**Bacillus subtilis yodI – Uncharacterized protein YodI**

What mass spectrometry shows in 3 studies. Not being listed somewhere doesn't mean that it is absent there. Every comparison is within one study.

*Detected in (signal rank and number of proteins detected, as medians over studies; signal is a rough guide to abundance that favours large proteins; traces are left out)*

  spores  rank 180 of 1300 (1 study)

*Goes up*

  pellicle biofilm of Bacillus subtilis NCIB 3610; 20 h vs 8 h of biofilm growth: quantified only in 20 h (n=3)
  pellicle biofilm of Bacillus subtilis NCIB 3610; 32 h vs 8 h of biofilm growth: quantified only in 32 h (n=3)

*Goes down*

  Bacillus subtilis cultures grown in LB medium at 37 °C; ymcA deletion vs wild type, before heat shock: quantified only in WT 0 min (n=3)